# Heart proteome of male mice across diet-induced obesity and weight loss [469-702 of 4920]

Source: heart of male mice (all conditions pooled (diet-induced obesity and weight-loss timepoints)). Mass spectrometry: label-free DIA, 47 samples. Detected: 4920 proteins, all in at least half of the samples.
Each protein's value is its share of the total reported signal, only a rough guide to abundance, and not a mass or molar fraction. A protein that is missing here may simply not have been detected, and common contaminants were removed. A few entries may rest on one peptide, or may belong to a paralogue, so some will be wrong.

| gene | description | amount (ppm) |
| --- | --- | --- |
| Iars2 | Isoleucine--tRNA ligase, mitochondrial | 180 |
| Aldh1b1 | Aldehyde dehydrogenase X, mitochondrial | 180 |
| Atp2a3 | Sarcoplasmic/endoplasmic reticulum calcium ATPase 3 | 180 |
| Spr | Sepiapterin reductase | 170 |
| Rps14 | Small ribosomal subunit protein uS11 | 170 |
| Rmdn1 | Regulator of microtubule dynamics protein 1 | 170 |
| Afg3l2 | Mitochondrial inner membrane m-AAA protease component AFG3L2 | 170 |
| Hspa4 | Heat shock 70 kDa protein 4 | 170 |
| Rpl7 | Large ribosomal subunit protein uL30 | 170 |
| Lap3 | Cytosol aminopeptidase | 170 |
| Ablim1 | Actin-binding LIM protein 1 | 170 |
| Atad1 | Outer mitochondrial transmembrane helix translocase | 170 |
| Cct8 | T-complex protein 1 subunit theta | 170 |
| Dst | Dystonin | 170 |
| Gstm2 | Glutathione S-transferase Mu 2 | 170 |
| Rpl13 | Large ribosomal subunit protein eL13 | 170 |
| Myo1d | Unconventional myosin-Id | 170 |
| Rpl14 | Large ribosomal subunit protein eL14 | 170 |
| Tubb5 | Tubulin beta-5 chain | 170 |
| Psme1 | Proteasome activator complex subunit 1 | 170 |
| Lonp1 | Lon protease homolog, mitochondrial | 170 |
| Cavin4 | Caveolae-associated protein 4 | 160 |
| Rpl7a | Large ribosomal subunit protein eL8 | 160 |
| Myl6 | Myosin light polypeptide 6 | 160 |
| Timm44 | Mitochondrial import inner membrane translocase subunit TIM44 | 160 |
| Nampt | Nicotinamide phosphoribosyltransferase | 160 |
| Mmut | Methylmalonyl-CoA mutase, mitochondrial | 160 |
| Flnb | Filamin-B | 160 |
| Clic1 | Chloride intracellular channel protein 1 | 160 |
| Tcap | Telethonin | 160 |
| Gpd1 | Glycerol-3-phosphate dehydrogenase [NAD(+)], cytoplasmic | 160 |
| Hspb8 | Heat shock protein beta-8 | 160 |
| Mtatp8 | ATP synthase F(0) complex subunit 8 | 160 |
| Naca | Nascent polypeptide-associated complex subunit alpha, muscle-specific form | 160 |
| Tmem143 | Transmembrane protein 143 | 160 |
| Snta1 | Alpha-1-syntrophin | 160 |
| Tmod1 | Tropomodulin-1 | 160 |
| Tubb2b | Tubulin beta-2B chain | 160 |
| Rpl18 | Large ribosomal subunit protein eL18 | 160 |
| Dcn | Decorin | 150 |
| Rps6 | Small ribosomal subunit protein eS6 | 150 |
| Mif | Macrophage migration inhibitory factor | 150 |
| Bphl | Serine hydrolase BPHL | 150 |
| Ppie | Peptidyl-prolyl cis-trans isomerase E | 150 |
| Cul3 | Cullin-3 | 150 |
| Dmd | Dystrophin | 150 |
| Marf1 | Meiosis regulator and mRNA stability factor 1 | 150 |
| Hsd17b4 | Peroxisomal multifunctional enzyme type 2 | 150 |
| Ddt | D-dopachrome decarboxylase | 150 |
| Opa1 | Dynamin-like GTPase OPA1, mitochondrial | 150 |
| Psmb2 | Proteasome subunit beta type-2 | 150 |
| Rps19 | Small ribosomal subunit protein eS19 | 150 |
| mt-Nd2 | NADH-ubiquinone oxidoreductase chain 2 | 150 |
| Dpysl2 | Dihydropyrimidinase-related protein 2 | 150 |
| Myot | Myotilin | 150 |
| Rps25 | Small ribosomal subunit protein eS25 | 150 |
| Vps35 | Vacuolar protein sorting-associated protein 35 | 140 |
| Tmem182 | Transmembrane protein 182 | 140 |
| Rps13 | Small ribosomal subunit protein uS15 | 140 |
| Kgd4 | Alpha-ketoglutarate dehydrogenase component 4 | 140 |
| Ptgr3 | Prostaglandin reductase-3 | 140 |
| Bckdhb | 2-oxoisovalerate dehydrogenase subunit beta, mitochondrial | 140 |
| Coq10b | Coenzyme Q-binding protein COQ10 homolog B, mitochondrial | 140 |
| Rpl36 | Large ribosomal subunit protein eL36 | 140 |
| Pacsin2 | Protein kinase C and casein kinase substrate in neurons protein 2 | 140 |
| Timm13 | Mitochondrial import inner membrane translocase subunit Tim13 | 140 |
| Tmem126a | Transmembrane protein 126A | 140 |
| Serpina3m | Serine protease inhibitor A3M | 140 |
| Nexn | Nexilin | 140 |
| Ctnnb1 | Catenin beta-1 | 140 |
| Rps8 | Small ribosomal subunit protein eS8 | 140 |
| Chchd2 | Coiled-coil-helix-coiled-coil-helix domain-containing protein 2 | 140 |
| Nit2 | Omega-amidase NIT2 | 140 |
| Glrx3 | Glutaredoxin-3 | 140 |
| Rtn2 | Reticulon-2 | 140 |
| Rps10 | Small ribosomal subunit protein eS10 | 140 |
| Glo1 | Lactoylglutathione lyase | 140 |
| Ryr2 | Ryanodine receptor 2 | 140 |
| Hnrnpa3 | Heterogeneous nuclear ribonucleoprotein A3 | 140 |
| Cfl2 | Cofilin-2 | 140 |
| Sccpdh | Saccharopine dehydrogenase-like oxidoreductase | 140 |
| Fgg | Fibrinogen gamma chain | 140 |
| Rpl26 | Large ribosomal subunit protein uL24 | 140 |
| Ywhab | 14-3-3 protein beta/alpha | 140 |
| Adk | Adenosine kinase | 140 |
| Acta1 | Actin, alpha skeletal muscle | 140 |
| Nqo1 | NAD(P)H dehydrogenase [quinone] 1 | 130 |
| Adss1 | Adenylosuccinate synthetase isozyme 1 | 130 |
| Arpc4 | Actin-related protein 2/3 complex subunit 4 | 130 |
| Ca2 | Carbonic anhydrase 2 | 130 |
| Higd1a | HIG1 domain family member 1A, mitochondrial | 130 |
| Map4k4 | Mitogen-activated protein kinase kinase kinase kinase 4 | 130 |
| Hmgb1 | High mobility group protein B1 | 130 |
| Qdpr | Dihydropteridine reductase | 130 |
| Ube2v1 | Ubiquitin-conjugating enzyme E2 variant 1 | 130 |
| Naxe | NAD(P)H-hydrate epimerase | 130 |
| Tomm40 | Mitochondrial import receptor subunit TOM40 homolog | 130 |
| Rpl23a | Large ribosomal subunit protein uL23 | 130 |
| Ap1g1 | AP-1 complex subunit gamma-1 | 130 |
| Q8VE95 | UPF0598 protein C8orf82 homolog | 130 |
| Fam210a | Protein FAM210A | 130 |
| Ces1c | Carboxylesterase 1C | 130 |
| Ahcy | Adenosylhomocysteinase | 130 |
| S100a1 | Protein S100-A1 | 130 |
| Rps15a | Small ribosomal subunit protein uS8 | 130 |
| Acad9 | Complex I assembly factor ACAD9, mitochondrial | 130 |
| Gja1 | Gap junction alpha-1 protein | 130 |
| Vps26a | Vacuolar protein sorting-associated protein 26A | 130 |
| Prxl2b | Prostamide/prostaglandin F synthase | 130 |
| Abcb8 | Mitochondrial potassium channel ATP-binding subunit | 130 |
| Trap1 | Heat shock protein 75 kDa, mitochondrial | 130 |
| Dstn | Destrin | 130 |
| Ywhah | 14-3-3 protein eta | 130 |
| Ces1d | Carboxylesterase 1D | 130 |
| H1-5 | Histone H1.5 | 130 |
| Fgb | Fibrinogen beta chain | 130 |
| Mvp | Major vault protein | 130 |
| Dglucy | D-glutamate cyclase, mitochondrial | 130 |
| Rpl10a | Large ribosomal subunit protein uL1 | 120 |
| Adh5 | Alcohol dehydrogenase class-3 | 120 |
| Rap1a | Ras-related protein Rap-1A | 120 |
| Sumo3 | Small ubiquitin-related modifier 3 | 120 |
| Rpl9 | Large ribosomal subunit protein uL6 | 120 |
| Rpl27 | Large ribosomal subunit protein eL27 | 120 |
| Rab1a | Ras-related protein Rab-1A | 120 |
| Rsu1 | Ras suppressor protein 1 | 120 |
| Hnrnpab | Heterogeneous nuclear ribonucleoprotein A/B | 120 |
| Dnaja3 | DnaJ homolog subfamily A member 3, mitochondrial | 120 |
| Gsta3 | Glutathione S-transferase A3 | 120 |
| Gfm1 | Elongation factor G, mitochondrial | 120 |
| Flna | Filamin-A | 120 |
| Isca2 | Iron-sulfur cluster assembly 2 homolog, mitochondrial | 120 |
| Rpl18a | Large ribosomal subunit protein eL20 | 120 |
| Stip1 | Stress-induced-phosphoprotein 1 | 120 |
| St13 | Hsc70-interacting protein | 120 |
| Ywhaq | 14-3-3 protein theta | 120 |
| Ca3 | Carbonic anhydrase 3 | 120 |
| Slc2a4 | Solute carrier family 2, facilitated glucose transporter member 4 | 120 |
| Rpl35 | Large ribosomal subunit protein uL29 | 120 |
| Ckb | Creatine kinase B-type | 120 |
| Fabp5 | Fatty acid-binding protein 5 | 120 |
| H2az1/H2az2 | Histone H2A.Z | 120 |
| Vapb | Vesicle-associated membrane protein-associated protein B | 120 |
| Ptgr2 | Prostaglandin reductase 2 | 120 |
| Tmem109 | Voltage-gated monoatomic cation channel TMEM109 | 120 |
| Rps23 | Small ribosomal subunit protein uS12 | 120 |
| Jup | Junction plakoglobin | 120 |
| Cat | Catalase | 120 |
| Ptges2 | Prostaglandin E synthase 2 | 120 |
| Timm50 | Mitochondrial import inner membrane translocase subunit TIM50 | 120 |
| Ak4 | Adenylate kinase 4, mitochondrial | 120 |
| Recql5 | ATP-dependent DNA helicase Q5 | 120 |
| Mrps34 | Small ribosomal subunit protein mS34 | 120 |
| Sar1b | Small COPII coat GTPase SAR1B | 120 |
| Jph2 | Junctophilin-2 | 120 |
| Opa3 | Optic atrophy 3 protein homolog | 120 |
| Serpinc1 | Antithrombin-III | 120 |
| Gsn | Gelsolin | 120 |
| Gyg1 | Glycogenin-1 | 120 |
| Tagln | Transgelin | 120 |
| Rpl8 | Large ribosomal subunit protein uL2 | 110 |
| Rps3a | Small ribosomal subunit protein eS1 | 110 |
| Hnrnpu | Heterogeneous nuclear ribonucleoprotein U | 110 |
| Rpl32 | Large ribosomal subunit protein eL32 | 110 |
| Coq7 | NADPH-dependent 3-demethoxyubiquinone 3-hydroxylase, mitochondrial | 110 |
| P4hb | Protein disulfide-isomerase | 110 |
| Dnaja2 | DnaJ homolog subfamily A member 2 | 110 |
| Rps28 | Small ribosomal subunit protein eS28 | 110 |
| Acyp1 | Acylphosphatase-1 | 110 |
| Mug1 | Murinoglobulin-1 | 110 |
| Has1 | Hyaluronan synthase 1 | 110 |
| Etfrf1 | Electron transfer flavoprotein regulatory factor 1 | 110 |
| Aldh5a1 | Succinate-semialdehyde dehydrogenase, mitochondrial | 110 |
| Grpel1 | GrpE protein homolog 1, mitochondrial | 110 |
| Eftud2 | 116 kDa U5 small nuclear ribonucleoprotein component | 110 |
| Slc8a1 | Sodium/calcium exchanger 1 | 110 |
| Hsp90aa1 | Heat shock protein HSP 90-alpha | 110 |
| Slmap | Sarcolemmal membrane-associated protein | 110 |
| Rab5a | Ras-related protein Rab-5A | 110 |
| Bcam | Basal cell adhesion molecule | 110 |
| Mylk3 | Myosin light chain kinase 3 | 110 |
| Itgb1 | Integrin beta-1 | 110 |
| Map4 | Microtubule-associated protein 4 | 110 |
| Mdp1 | Magnesium-dependent phosphatase 1 | 110 |
| Fhl1 | Four and a half LIM domains protein 1 | 110 |
| Atad3a | ATPase family AAA domain-containing protein 3A | 110 |
| Hnrnpdl | Heterogeneous nuclear ribonucleoprotein D-like | 110 |
| Tagln2 | Transgelin-2 | 110 |
| Timm8a1 | Mitochondrial import inner membrane translocase subunit Tim8 A | 110 |
| Sqor | Sulfide:quinone oxidoreductase, mitochondrial | 110 |
| Synpo | Synaptopodin | 110 |
| Nudcd3 | NudC domain-containing protein 3 | 110 |
| Rpl27a | Large ribosomal subunit protein uL15 | 110 |
| Rpl28 | Large ribosomal subunit protein eL28 | 110 |
| Ppp1ca | Serine/threonine-protein phosphatase PP1-alpha catalytic subunit | 110 |
| Cct3 | T-complex protein 1 subunit gamma | 110 |
| Pmpca | Mitochondrial-processing peptidase subunit alpha | 110 |
| Cbr1 | Carbonyl reductase [NADPH] 1 | 110 |
| Rab7a | Ras-related protein Rab-7a | 110 |
| Rpl12 | Large ribosomal subunit protein uL11 | 110 |
| Rnh1 | Ribonuclease inhibitor | 100 |
| Cdh2 | Cadherin-2 | 100 |
| Itga7 | Integrin alpha-7 | 100 |
| Prkaca | cAMP-dependent protein kinase catalytic subunit alpha | 100 |
| Ilk | Scaffold protein ILK | 100 |
| Gys1 | Glycogen [starch] synthase, muscle | 100 |
| Taldo1 | Transaldolase | 100 |
| Dnm1l | Dynamin-1-like protein | 100 |
| Oxsr1 | Serine/threonine-protein kinase OSR1 | 100 |
| Rpl24 | Large ribosomal subunit protein eL24 | 100 |
| Copg2 | Coatomer subunit gamma-2 | 100 |
| Cox20 | Cytochrome c oxidase assembly protein COX20, mitochondrial | 100 |
| Pdia6 | Protein disulfide-isomerase A6 | 100 |
| Crip1 | Cysteine-rich protein 1 | 100 |
| Txn | Thioredoxin | 100 |
| Abhd11 | sn-1-specific diacylglycerol lipase ABHD11 | 100 |
| Msrb2 | Methionine-R-sulfoxide reductase B2, mitochondrial | 100 |
| Cct2 | T-complex protein 1 subunit beta | 100 |
| Slc25a42 | Mitochondrial coenzyme A transporter SLC25A42 | 100 |
| Slirp | SRA stem-loop-interacting RNA-binding protein, mitochondrial | 100 |
| Rtn4ip1 | NAD(P)H oxidoreductase RTN4IP1, mitochondrial | 100 |
| Mrpl13 | Large ribosomal subunit protein uL13m | 100 |
| Art3 | Ecto-ADP-ribosyltransferase 3 | 100 |
| Rpl31 | Large ribosomal subunit protein eL31 | 100 |
| Hspb2 | Heat shock protein beta-2 | 100 |
| Psma1 | Proteasome subunit alpha type-1 | 100 |
| Arhgdia | Rho GDP-dissociation inhibitor 1 | 99 |
| Usp5 | Ubiquitin carboxyl-terminal hydrolase 5 | 99 |
| S100a6 | Protein S100-A6 | 99 |
| Rps12 | Small ribosomal subunit protein eS12 | 98 |
| Cyb5r3 | NADH-cytochrome b5 reductase 3 | 98 |
| Tfam | Transcription factor A, mitochondrial | 98 |
| Msra | Mitochondrial peptide methionine sulfoxide reductase | 98 |
| Comt | Catechol O-methyltransferase | 98 |